Neurospora crassa NCU00566, Synaptobrevin

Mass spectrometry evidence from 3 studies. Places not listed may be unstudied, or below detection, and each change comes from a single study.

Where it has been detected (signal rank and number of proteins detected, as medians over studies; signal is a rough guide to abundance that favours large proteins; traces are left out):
- cultured cells  #1700 of 3200 (2 studies, 1700 to 1800)
- mycelium  #2000 of 3600 (1 study)
- conidia  #2200 of 3600 (1 study)